**Danio rerio Kinesin-like protein (kif2c)**

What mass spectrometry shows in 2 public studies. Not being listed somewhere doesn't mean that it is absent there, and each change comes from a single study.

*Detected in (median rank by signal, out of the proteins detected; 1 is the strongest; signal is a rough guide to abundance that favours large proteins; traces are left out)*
  embryo — #1400 of 3800 (1 study)

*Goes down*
  day 14 (stationary phase) vs day 8 (exponential phase) — zebrafish PAC2 embryonic cell line cultured cells — 2.2× (n=4)
  day 28 (late stationary phase) vs day 4 (early exponential phase) — zebrafish PAC2 embryonic cell line cultured cells — 2.5× (n=3)
  day 18 (early stationary phase) vs day 7 (mid-exponential phase) — zebrafish PAC2 embryonic cell line cultured cells — 2.7× (n=3)